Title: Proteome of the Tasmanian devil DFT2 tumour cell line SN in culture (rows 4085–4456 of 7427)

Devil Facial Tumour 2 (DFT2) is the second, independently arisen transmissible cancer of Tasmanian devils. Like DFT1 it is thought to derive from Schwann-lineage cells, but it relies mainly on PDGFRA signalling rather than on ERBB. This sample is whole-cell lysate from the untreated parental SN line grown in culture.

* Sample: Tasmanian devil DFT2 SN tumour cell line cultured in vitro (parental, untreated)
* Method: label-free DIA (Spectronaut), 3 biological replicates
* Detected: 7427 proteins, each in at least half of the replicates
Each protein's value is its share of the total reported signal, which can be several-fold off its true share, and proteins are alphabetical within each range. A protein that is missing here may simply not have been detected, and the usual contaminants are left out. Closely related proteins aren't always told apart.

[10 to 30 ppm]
A0A7N4NJX2 (Tetratricopeptide repeat protein 38); A0A7N4P2E5 (SMB domain-containing protein); A0A7N4P6M3 (Epiplakin 1); A0A7N4PAL2 (Groucho/TLE N-terminal Q-rich domain-containing protein); A0A7N4PG16 (N-acetyltransferase domain-containing protein); A0A7N4UXM6 (Lipid droplet-associated hydrolase); A0A7N4V7Z2 (Cyclin-dependent kinases regulatory subunit); AAGAB (Alpha and gamma adaptin binding protein) [G3WHL4]; AAR2 (Protein AAR2 homolog) [A0A7N4P721]; ABITRAM (Protein Abitram) [A0A7N4PCE2]; ABRAXAS1 (BRCA1-A complex subunit Abraxas 1) [G3VYK4]; ABRAXAS2 (Abraxas 2, BRISC complex subunit) [G3VFI9]; ACBD5 (Acyl-CoA-binding domain-containing protein 5) [G3W9Z4]; ACCS (1-aminocyclopropane-1-carboxylate synthase homolog (inactive)) [G3W3L0]; ACTN2 (Actinin alpha 2) [A0A7N4P4Q3]; ACTR3B (Actin related protein 3B) [G3WPG0]; ADAM19 (ADAM metallopeptidase domain 19) [G3WVA7]; ADGRG1 (Adhesion G-protein coupled receptor G1) [G3VRU7]; AGFG2 (ArfGAP with FG repeats 2) [A0A7N4NJ45]; AKAP13 (A-kinase anchoring protein 13) [A0A7N4NTI9]; ALG1 (Uncharacterized protein) [G3WIK9]; AMOTL1 (Angiomotin like 1) [A0A7N4NUL1]; ANAPC1 (Anaphase promoting complex subunit 1) [G3WPA1]; ANKRD54 (Ankyrin repeat domain 54) [A0A7N4PMF7]; APBA3 (Amyloid beta precursor protein binding family A member 3) [G3VH57].
APH1A (Gamma-secretase subunit APH-1) [A0A7N4PRC7]; APIP (Methylthioribulose-1-phosphate dehydratase) [G3WDH7]; ARF5 (ADP ribosylation factor 5) [G3WQM0]; ARHGAP12 (Rho GTPase activating protein 12) [G3W0T9]; ARHGAP5 (Rho GTPase activating protein 5) [G3VFU5]; ARHGEF17 (DH domain-containing protein) [G3W259]; ARID4A (AT-rich interaction domain 4A) [G3X0R9]; ARMH3 (Armadillo like helical domain containing 3) [G3VSN8]; ASMTL (Acetylserotonin O-methyltransferase like) [A0A7N4NPY5]; ATF7IP (Activating transcription factor 7 interacting protein) [G3WYY2]; ATP11B (Phospholipid-transporting ATPase) [A0A7N4P491]; ATXN1L (Ataxin 1 like) [G3WY06]; AVEN (Apoptosis and caspase activation inhibitor) [A0A7N4P510]; BACE1 (Beta-secretase 1) [G3WAG5]; BCL10 (BCL10 immune signaling adaptor) [A0A7N4PTD5]; BCS1L (Mitochondrial chaperone BCS1) [A0A7N4NZE8]; BNIP3L (BCL2 interacting protein 3 like) [A0A7N4PFM9]; BOD1L1 (Biorientation of chromosomes in cell division 1 like 1) [A0A7N4V2A8]; BORCS5 (BLOC-1-related complex subunit 5) [A0A7N4V5G1]; BPHL (Biphenyl hydrolase like) [G3WN21]; BRD2 (Bromodomain containing 2) [G3VDN3]; BTRC (Beta-transducin repeat containing E3 ubiquitin protein ligase) [G3WAI5]; C1QTNF6 (C1q and TNF related 6) [G3WPI0]; C1S (Complement C1s) [G3WVK6]; CASP7 (Caspase 7) [G3WUJ7].
CBX8 (Chromobox 8) [A0A7N4NRG0]; CCDC43 (Coiled-coil domain-containing protein 43) [G3VUD1]; CCDC88A (Coiled-coil domain containing 88A) [A0A7N4NJ30]; CCNYL1 (Cyclin-like domain-containing protein) [G3WJA7]; CDC34 (Cell division cycle 34, ubiqiutin conjugating enzyme) [A0A7N4V019]; CDK13 (Cyclin dependent kinase 13) [A0A7N4NWZ2]; CDK14 (Cyclin dependent kinase 14) [A0A7N4P5N5]; CDK2 (Cyclin dependent kinase 2) [G3W161]; CDK5 (Uncharacterized protein) [G3W778]; CDR2L (Cerebellar degeneration related protein 2 like) [A0A7N4PJ53]; CENPK (Centromere protein K) [G3WDR8]; CETN2 (EF-hand domain-containing protein) [G3WRI8]; CHD2 (DNA helicase) [G3WGV5]; CHMP4A (Charged multivesicular body protein 4A) [A0A7N4NS45]; CIAO2A (Cytosolic iron-sulfur assembly component 2A) [A0A7N4NVL5]; CIAO2B (Cytosolic iron-sulfur assembly component 2B) [A0A7N4NGD7]; CIC (HMG box domain-containing protein) [A0A7N4V7S6]; CLCN3 (Chloride channel protein) [G3WDR4]; CMC1 (COX assembly mitochondrial protein) [A0A7N4NGF4]; CNNM3 (Metal transporter) [G3WZL3]; CNTN1 (Contactin-1) [A0A7N4NQF2]; COG3 (Conserved oligomeric Golgi complex subunit 3) [G3VRJ2]; COL9A1 (Collagen type IX alpha 1 chain) [G3WFY1]; COMMD8 (COMM domain-containing protein) [G3VTX3]; COPS7B (COP9 signalosome subunit 7B) [A0A7N4P339].
COQ3 (Ubiquinone biosynthesis O-methyltransferase, mitochondrial) [G3WEX3]; COQ9 (Ubiquinone biosynthesis protein) [G3WRL4]; CP (Ceruloplasmin) [A0A7N4V394]; CRELD1 (protein disulfide-isomerase) [A0A7N4PK21]; CTSZ (cathepsin X) [A0A7N4NU27]; CUTC (Copper homeostasis protein cutC homolog) [A0A7N4PV61]; CYP20A1 (Cytochrome P450 family 20 subfamily A member 1) [A0A7N4V0W7]; DCTD (CMP/dCMP-type deaminase domain-containing protein) [A0A7N4P867]; DCXR (Dicarbonyl and L-xylulose reductase) [A0A7N4NXV4]; DDX52 (ATP-dependent RNA helicase) [G3WLV5]; DHRS3 (Dehydrogenase/reductase 3) [G3VPB7]; DHX38 (RNA helicase) [G3WWS2]; DIAPH3 (Diaphanous related formin 3) [A0A7N4PG30]; DNAJB6 (DnaJ heat shock protein family (Hsp40) member B6) [A0A7N4V0I1]; DPH2 (2-(3-amino-3-carboxypropyl)histidine synthase subunit 2) [G3VYY3]; DSCC1 (Sister chromatid cohesion protein DCC1) [G3X094]; DTD2 (D-aminoacyl-tRNA deacylase) [A0A7N4NPA8]; DVL2 (Dishevelled segment polarity protein 2) [G3W2D2]; DYM (Dymeclin) [A0A7N4NYP1]; EHMT1 (Euchromatic histone lysine methyltransferase 1) [A0A7N4NTY5]; EIF4E3 (Eukaryotic translation initiation factor 4E family member 3) [A0A7N4P6K5]; ELP2 (Elongator complex protein 2) [G3VG56]; EML2 (EMAP like 2) [A0A7N4NWV7]; ERCC2 (General transcription and DNA repair factor IIH helicase subunit XPD) [A0A7N4V771]; ERG28 (Ergosterol biosynthesis 28 homolog) [A0A7N4P6S7].
ERGIC2 (Endoplasmic reticulum-Golgi intermediate compartment protein) [G3VQR2]; EYA3 (Eyes absent homolog) [A0A7N4PU68]; FAM210A (Family with sequence similarity 210 member A) [A0A7N4PZ51]; FAM234A (Family with sequence similarity 234 member A) [A0A7N4V7I6]; FAM91A1 (Family with sequence similarity 91 member A1) [G3WS09]; FDXR (NADPH:adrenodoxin oxidoreductase, mitochondrial) [A0A7N4PGD7]; FER (Tyrosine-protein kinase) [A0A7N4PG34]; FNBP4 (Formin binding protein 4) [A0A7N4NRX4]; FOXD3 (Forkhead box protein D3) [A0A7N4PWL1]; FRAS1 (VWFC domain-containing protein) [G3VP09]; FRYL (FRY like transcription coactivator) [A0A7N4PLY9]; G3WUQ9 (Small integral membrane protein 11); G3WXX8 (mRNA-decapping enzyme C-terminal domain-containing protein); G6PC3 (Glucose-6-phosphatase) [G3WQH7]; GALNT7 (Polypeptide N-acetylgalactosaminyltransferase) [A0A7N4P559]; GAS2L3 (Growth arrest specific 2 like 3) [A0A7N4NRS9]; GBA2 (Non-lysosomal glucosylceramidase) [G3WMQ4]; GCC2 (GRIP and coiled-coil domain containing 2) [A0A7N4V2N5]; GCHFR (GTP cyclohydrolase 1 feedback regulatory protein) [A0A7N4PEE7]; GDE1 (Glycerophosphodiester phosphodiesterase 1) [A0A7N4NI16]; GEMIN2 (Gem-associated protein 2) [A0A7N4PWW0]; GIGYF1 (GRB10 interacting GYF protein 1) [G3W3M5]; GINS4 (DNA replication complex GINS protein SLD5) [A0A7N4NYA4]; GK (glycerol kinase) [G3VW88]; GMEB1 (Glucocorticoid modulatory element binding protein 1) [G3W535].
GOLGA3 (Golgin A3) [A0A7N4PFA4]; GTDC1 (Glycosyltransferase-like domain-containing protein 1) [A0A7N4P569]; GTF2H2 (General transcription factor IIH subunit) [G3VJV9]; GTF3C4 (General transcription factor IIIC subunit 4) [G3X3J4]; GTPBP8 (GTP-binding protein 8) [A0A7N4PP11]; GYG1 (Glycogenin 1) [G3VIF0]; HAX1 (HCLS1-associated protein X-1) [A0A7N4P7D9]; HERC4 (HECT and RLD domain containing E3 ubiquitin protein ligase 4) [G3WFX6]; HKDC1 (hexokinase) [A0A7N4P144]; HMCES (Abasic site processing protein HMCES) [A0A7N4NTI8]; HOGA1 (4-hydroxy-2-oxoglutarate aldolase, mitochondrial) [A0A7N4PB13]; HSD17B7 (Hydroxysteroid 17-beta dehydrogenase 7) [A0A7N4PT97]; HTATIP2 (HIV-1 Tat interactive protein 2) [A0A7N4V5J4]; IAH1 (Isoamyl acetate-hydrolyzing esterase 1 homolog) [G3VXB7]; IFRD2 (Interferon related developmental regulator 2) [A0A7N4NNA7]; IGSF3 (Immunoglobulin superfamily member 3) [A0A7N4NJJ9]; IL1RAP (Interleukin 1 receptor accessory protein) [A0A7N4UYE3]; INPP5A (inositol-polyphosphate 5-phosphatase) [G3VG30]; INTS14 (Integrator complex subunit 14) [A0A7N4V1W1]; INTS2 (Integrator complex subunit 2) [A0A7N4PUH7]; INTS7 (Integrator complex subunit 7) [G3VFT1]; INTS8 (Integrator complex subunit 8) [G3WZT1]; IQSEC1 (SEC7 domain-containing protein) [A0A7N4NPU8]; ITSN2 (Intersectin 2) [G3VAI5]; IVNS1ABP (Influenza virus NS1A binding protein) [G3W8Z3].
JMY (Junction mediating and regulatory protein, p53 cofactor) [G3WN26]; JUND (JunD proto-oncogene, AP-1 transcription factor subunit) [A0A7N4NSG4]; KATNAL1 (Multifunctional fusion protein) [A0A7N4PYR2]; KCTD18 (Potassium channel tetramerization domain containing 18) [G3WUX5]; KDM4B ([histone H3]-trimethyl-L-lysine(9) demethylase) [A0A7N4PX96]; KNOP1 (Small acidic protein-like domain-containing protein) [A0A7N4PL27]; LARGE1 (LARGE xylosyl- and glucuronyltransferase 1) [G3WZB2]; LCLAT1 (Phospholipid/glycerol acyltransferase domain-containing protein) [A0A7N4NHL2]; LITAF (Lipopolysaccharide induced TNF factor) [G3WH57]; LMF2 (Lipase maturation factor) [G3VQT8]; LOC100916313 (IF rod domain-containing protein) [G3WQB9]; LOC100916642 (von Willebrand factor A domain containing 5A) [A0A7N4NVE4]; LOC100924962 (Thioredoxin domain-containing protein) [G3WMK6]; LOC100927276 (Lys-63-specific deubiquitinase) [G3WEK8]; LOC100930430 (F-box protein 6) [G3W924]; LOC116419759 (Cytochrome b5 heme-binding domain-containing protein) [A0A7N4NY23]; LOC116422376 (BTB domain-containing protein) [A0A7N4NNC7]; LOC116422892 (SUZ-C domain-containing protein) [G3VSC1]; LOC116423214 (Heat shock 70 kDa protein 1-like) [A0A7N4P338]; LRIG1 (Leucine rich repeats and immunoglobulin like domains 1) [A0A7N4UYY4]; LTN1 (E3 ubiquitin-protein ligase listerin) [A0A7N4P540]; LUZP1 (Leucine zipper protein 1) [A0A7N4V6J0]; LYRM7 (Complex III assembly factor LYRM7) [A0A7N4NKM4]; MAIP1 (Matrix AAA peptidase interacting protein 1) [G3WNI3]; MAP1LC3A (Microtubule associated protein 1 light chain 3 alpha) [A0A7N4P522].
MAPK7 (Mitogen-activated protein kinase) [G3WKJ6]; MBLAC2 (Metallo-beta-lactamase domain-containing protein) [A0A7N4PQZ4]; ME3 (Malic enzyme) [G3WCM1]; MED13 (Mediator of RNA polymerase II transcription subunit 13) [A0A7N4NLV8]; MED6 (Mediator of RNA polymerase II transcription subunit 6) [G3X381]; METAP1D (Methionine aminopeptidase) [A0A7N4NFL8]; METTL16 (U6 small nuclear RNA (adenine-(43)-N(6))-methyltransferase) [G3WFC8]; METTL3 (Methyltransferase 3, N6-adenosine-methyltransferase complex catalytic subunit) [G3W4R2]; METTL9 (Methyltransferase like 9) [A0A7N4NX91]; MFAP1 (Micro-fibrillar-associated protein 1 C-terminal domain-containing protein) [G3WP54]; MFN1 (Mitofusin 1) [G3WWM7]; MFSD1 (Major facilitator superfamily domain containing 1) [A0A7N4PP52]; MFSD10 (Major facilitator superfamily (MFS) profile domain-containing protein) [A0A7N4PBW8]; MICOS10 (MICOS complex subunit MIC10) [A0A7N4NGC0]; MINK1 (Misshapen like kinase 1) [A0A7N4NK65]; MLF2 (Myeloid leukemia factor 2) [A0A7N4P192]; MNAT1 (MNAT1 component of CDK activating kinase) [G3WUY2]; MRPL43 (Large ribosomal subunit protein mL43) [A0A7N4NPN9]; MRPL50 (Large ribosomal subunit protein mL50) [G3WFI6]; MRPS33 (Small ribosomal subunit protein mS33) [A0A7N4PFK2]; MTMR1 (Phosphatidylinositol-3,5-bisphosphate 3-phosphatase) [A0A7N4PW39]; MTMR6 (phosphatidylinositol-3-phosphatase) [A0A7N4NMU5]; MYH3 (Myosin heavy chain 3) [G3WB78]; NAA16 (N-alpha-acetyltransferase 16, NatA auxiliary subunit) [A0A7N4PQL6]; NABP2 (Nucleic acid binding protein 2) [G3VH76].
NANP (N-acetylneuraminic acid phosphatase) [A0A7N4PBY5]; NCAPD3 (Condensin-2 complex subunit D3) [A0A7N4NGH7]; NDST1 ([heparan sulfate]-glucosamine N-sulfotransferase) [G3X0Z8]; NDUFAF1 (Complex I intermediate-associated protein 30, mitochondrial) [A0A7N4P8M3]; NDUFB8 (NADH:ubiquinone oxidoreductase subunit B8) [G3WRS1]; NECAP1 (NECAP PHear domain-containing protein) [G3WXE4]; NECTIN1 (Nectin cell adhesion molecule 1) [G3X3L4]; NHP2 (Ribonucloprotein) [A0A7N4NYC1]; NKIRAS2 (NFKB inhibitor interacting Ras like 2) [G3VZ86]; NLE1 (Notchless protein homolog 1) [G3VN49]; NOA1 (Nitric oxide associated 1) [A0A7N4P641]; NOP53 (Ribosome biogenesis protein NOP53) [A0A7N4NPS1]; NR2F1 (Nuclear receptor subfamily 2 group F member 1) [A0A7N4PKD0]; NR2F6 (Nuclear receptor subfamily 2 group F member 6) [A0A7N4PJ80]; NSUN4 (NOP2/Sun RNA methyltransferase 4) [A0A7N4PDP1]; NSUN5 (NOP2/Sun RNA methyltransferase 5) [G3WR16]; NT5C3B (5'-nucleotidase) [A0A7N4PRD0]; NUDT17 (Nudix hydrolase 17) [G3X2P3]; NUDT22 (Nudix hydrolase 22) [A0A7N4UXW9]; NUMBL (Numb-like protein) [A0A7N4NPM5]; OGFR (Opioid growth factor receptor (OGFr) conserved domain-containing protein) [A0A7N4V090]; OPTN (Optineurin) [G3WPC5]; OTUD7B (ubiquitinyl hydrolase 1) [G3VPM7]; PACS2 (Phosphofurin acidic cluster sorting protein 2) [G3VUV9]; PAFAH1B3 (Platelet activating factor acetylhydrolase 1b catalytic subunit 3) [A0A7N4PI64].
PAM16 (Presequence translocase associated motor 16) [G3WBE4]; PAN2 (PAN2-PAN3 deadenylation complex catalytic subunit PAN2) [G3VAE2]; PAQR4 (Progestin and adipoQ receptor family member 4) [A0A7N4PA86]; PBX1 (PBX homeobox 1) [G3WHN8]; PEAK1 (Pseudopodium enriched atypical kinase 1) [G3WKM2]; PGM2L1 (Phosphoglucomutase 2 like 1) [G3WDM8]; PHAX (Phosphorylated adapter RNA export protein) [G3WIK2]; PHIP (Pleckstrin homology domain interacting protein) [G3W5F5]; PHLDA2 (PH domain-containing protein) [G3VR32]; PHYKPL (5-phosphohydroxy-L-lysine phospho-lyase) [A0A7N4PFL5]; PIP5K1C (Phosphatidylinositol-4-phosphate 5-kinase type 1 gamma) [A0A7N4PTI2]; PLCL1 (Phosphoinositide phospholipase C) [G3X289]; PLD1 (Phospholipase) [A0A7N4PDU5]; PLEKHG4 (Pleckstrin homology and RhoGEF domain containing G4) [G3WFC3]; PLK1 (Serine/threonine-protein kinase PLK) [A0A7N4Q0Q2]; PNPLA6 (Patatin like phospholipase domain containing 6) [A0A7N4NN01]; POLR3A (DNA-directed RNA polymerase subunit) [A0A7N4P5U5]; POLR3B (DNA-directed RNA polymerase subunit beta) [G3WF35]; POLR3H (DNA-directed RNA polymerase subunit) [A0A7N4PKS4]; POMGNT2 (Protein O-linked-mannose beta-1,4-N-acetylglucosaminyltransferase 2) [G3VM51]; PPIC (Peptidyl-prolyl cis-trans isomerase) [G3WBX0]; PPP1R21 (Protein phosphatase 1 regulatory subunit 21) [A0A7N4PET5]; PPP2R5A (Serine/threonine-protein phosphatase 2A 56 kDa regulatory subunit) [A0A7N4PIZ6]; PPP3CA (Serine/threonine-protein phosphatase) [G3VKE1]; PPT2 (Palmitoyl-protein thioesterase 2) [G3W993].
PRKCB (Protein kinase C) [A0A7N4V6I6]; PRPF18 (Pre-mRNA-splicing factor 18) [A0A7N4P4T7]; PTDSS2 (Phosphatidylserine synthase) [A0A7N4NYT2]; PTPN14 (Tyrosine-protein phosphatase non-receptor type) [G3WYL2]; PTPN2 (Tyrosine-protein phosphatase non-receptor type) [G3WAP3]; PTPN6 (Tyrosine-protein phosphatase non-receptor type) [A0A7N4P8K4]; PTRHD1 (aminoacyl-tRNA hydrolase) [G3VTX5]; PUS3 (Pseudouridine synthase 3) [G3VEE8]; PXDNL (Peroxidasin like) [G3WLQ3]; PYCR2 (Pyrroline-5-carboxylate reductase) [G3WN62]; RABEPK (Rab9 effector protein with kelch motifs) [G3W3N0]; RAD51 (DNA repair protein RAD51 homolog) [A0A7N4UWW9]; RB1 (RB transcriptional corepressor 1) [G3WM28]; RB1CC1 (RB1 inducible coiled-coil 1) [G3W3N6]; RBM15B (RNA binding motif protein 15B) [G3WBM4]; RBM19 (RRM domain-containing protein) [G3WFZ1]; RBM45 (RNA binding motif protein 45) [A0A7N4NTL2]; RBM6 (RNA binding motif protein 6) [G3X163]; RCE1 (Farnesylated proteins-converting enzyme 2) [A0A7N4PEB8]; RCN2 (Reticulocalbin 2) [A0A7N4Q023]; RENBP (N-acylglucosamine 2-epimerase) [A0A7N4V475]; RIPK1 (Receptor interacting serine/threonine kinase 1) [G3WNI7]; RMC1 (Regulator of MON1-CCZ1) [G3WDW8]; RNASEH1 (Ribonuclease H1) [A0A7N4PI31]; RNF2 (RING-type E3 ubiquitin transferase) [G3W3C4].
RNF20 (E3 ubiquitin protein ligase) [A0A7N4NZX6]; RUFY3 (RUN and FYVE domain containing 3) [G3X1L6]; RUSF1 (RUS family member 1) [G3WLT7]; SACS (Sacsin molecular chaperone) [G3VF59]; SAMD8 (Sterile alpha motif domain containing 8) [A0A7N4PNR3]; SCYL2 (Protein kinase domain-containing protein) [G3WC71]; SDF2 (Stromal cell derived factor 2) [A0A7N4PN57]; SDF4 (45 kDa calcium-binding protein) [G3W018]; SELENOI (Selenoprotein I) [A0A7N4P499]; SERHL2 (Serine hydrolase like 2) [A0A7N4Q182]; SGF29 (SAGA complex associated factor 29) [A0A7N4NHF5]; SGPL1 (Sphingosine-1-phosphate lyase 1) [G3W3D2]; SH3GLB2 (SH3 domain containing GRB2 like, endophilin B2) [A0A7N4P0J0]; SH3RF1 (RING-type E3 ubiquitin transferase) [G3WJE5]; SHARPIN (SHANK associated RH domain interactor) [G3VUU5]; SHC4 (SHC adaptor protein 4) [A0A7N4UX72]; SLC25A25 (Solute carrier family 25 member 25) [G3X2T6]; SLC25A35 (Solute carrier family 25 member 35) [G3WFX7]; SLC35C1 (Solute carrier family 35 member C1) [A0A7N4PIN4]; SLC36A4 (Solute carrier family 36 member 4) [G3W8B1]; SLC4A1AP (Solute carrier family 4 member 1 adaptor protein) [G3WPR9]; SMAP1 (Small ArfGAP 1) [G3WPH0]; SMG1 (non-specific serine/threonine protein kinase) [A0A7N4V7G2]; SMG9 (Nonsense-mediated mRNA decay factor SMG9) [G3VK83]; SNAP29 (t-SNARE coiled-coil homology domain-containing protein) [A0A7N4PJW2].
SNX32 (Sorting nexin 32) [A0A7N4PBV9]; SNX33 (Sorting nexin) [A0A7N4NNU9]; SPAST (Spastin) [A0A7N4PN85]; SPATA5 (Spermatogenesis associated 5) [A0A7N4V2R2]; SPATS2 (Spermatogenesis associated serine rich 2) [G3VYA1]; SPG11 (SPG11 vesicle trafficking associated, spatacsin) [G3WWJ8]; SRGAP2 (SLIT-ROBO Rho GTPase activating protein 2) [A0A7N4PDB2]; ST3GAL4 (ST3 beta-galactoside alpha-2,3-sialyltransferase 4) [G3VC60]; STK38 (Serine/threonine kinase 38) [G3W8X1]; STRBP (Spermatid perinuclear RNA-binding protein) [A0A7N4PDF9]; STX18 (Syntaxin-18) [G3W4K6]; STXBP2 (Syntaxin binding protein 2) [G3VA91]; STXBP5 (Syntaxin binding protein 5) [G3VCZ0]; SUPV3L1 (ATP-dependent RNA helicase SUPV3L1, mitochondrial) [G3VCW1]; SUV39H2 (Histone-lysine N-methyltransferase) [A0A7N4P504]; SYAP1 (Synapse associated protein 1) [G3VS73]; SYF2 (Pre-mRNA-splicing factor SYF2) [G3VYK2]; TAF4 (TATA-box binding protein associated factor 4) [A0A7N4PW81]; TBX2 (T-box transcription factor 2) [G3WG33]; TCF25 (Transcription factor 25) [G3W2Y9]; TGFB2 (Transforming growth factor beta) [G3WZB1]; TIMM8A (Mitochondrial import inner membrane translocase subunit) [G3WKU9]; TIMM9 (Mitochondrial import inner membrane translocase subunit) [A0A7N4V5X5]; TIPRL (TIP41-like protein) [A0A7N4NPR5]; TLE5 (Groucho/TLE N-terminal Q-rich domain-containing protein) [A0A7N4P0I6].
TM2D2 (TM2 domain containing 2) [A0A7N4PDY7]; TMBIM1 (Transmembrane BAX inhibitor motif containing 1) [A0A7N4V6E5]; TMBIM6 (Bax inhibitor 1) [A0A7N4NYB3]; TMED8 (Transmembrane p24 trafficking protein family member 8) [A0A7N4PAR7]; TMEM126A (Transmembrane protein 126A) [A0A7N4NZG5]; TMEM164 (Transmembrane protein 164) [A0A7N4NY87]; TMEM18 (Transmembrane protein 18) [A0A7N4NHB7]; TMEM205 (Transmembrane protein 205) [A0A7N4NFA9]; TMEM41B (Transmembrane protein 41B) [A0A7N4NWX0]; TMEM70 (Transmembrane protein 70) [G3W7W4]; TNFAIP2 (TNF alpha induced protein 2) [G3VG03]; TOR1B (Torsin family 1 member B) [A0A7N4PHW1]; TRAM1 (Translocating chain-associated membrane protein) [G3WKS7]; TRAPPC11 (Trafficking protein particle complex subunit 11) [G3VDI8]; TRAPPC13 (Trafficking protein particle complex subunit 13) [A0A7N4PP55]; TRUB1 (tRNA pseudouridine(55) synthase) [A0A7N4PU17]; TSKU (Tsukushi, small leucine rich proteoglycan) [A0A7N4P632]; TSPAN14 (Tetraspanin) [A0A7N4NHD6]; TSPAN32 (Tetraspanin 32) [A0A7N4V0R7]; TTC28 (Tetratricopeptide repeat domain 28) [A0A7N4V1N2]; TTC4 (Tetratricopeptide repeat domain 4) [G3VQB2]; TUT7 (RNA uridylyltransferase) [A0A7N4PUT3]; TYMP (Thymidine phosphorylase) [G3VEU6]; UBL3 (Ubiquitin-like protein) [A0A7N4V0Q2]; UBP1 (Grh/CP2 DB domain-containing protein) [G3VU17].
UHRF2 (E3 ubiquitin-protein ligase UHRF) [A0A7N4NVD5]; URI1 (URI1 prefoldin like chaperone) [G3WSW9]; USF1 (Upstream transcription factor 1) [A0A7N4NNV9]; USP34 (Ubiquitin specific peptidase 34) [G3WFJ6]; VRK2 (VRK serine/threonine kinase 2) [G3W0L6]; VTI1A (Vesicle transport through interaction with t-SNAREs 1A) [A0A7N4PWH2]; WDR33 (Uncharacterized protein) [G3VMP6]; WDR48 (WD repeat-containing protein 48) [A0A7N4PVI7]; WIPI1 (WD repeat domain, phosphoinositide interacting 1) [A0A7N4PXA0]; YIPF5 (Yip1 domain family member 5) [G3VN34]; ZC3H18 (C3H1-type domain-containing protein) [G3VM42]; ZC3H4 (Zinc finger CCCH-type containing 4) [A0A7N4V1G6]; ZFAND1 (Zinc finger AN1-type containing 1) [A0A7N4V6U3]; ZFX (C2H2-type domain-containing protein) [G3VR98]; ZFYVE21 (Zinc finger FYVE-type containing 21) [G3WRI2]; ZGPAT (Zinc finger CCCH-type with G patch domain-containing protein) [A0A7N4PHV0]; ZNF281 (C2H2-type domain-containing protein) [A0A7N4NJQ5]; ZNF316 (Zinc finger protein 316) [A0A7N4NHA6]; ZNF536 (Zinc finger protein 536) [A0A7N4UZJ7]; ZNF740 (Zinc finger protein 740) [A0A7N4P8U6]; ZNFX1 (Zinc finger NFX1-type containing 1) [G3W448]; ZWINT (ZW10 interacting kinetochore protein) [A0A7N4NMK8].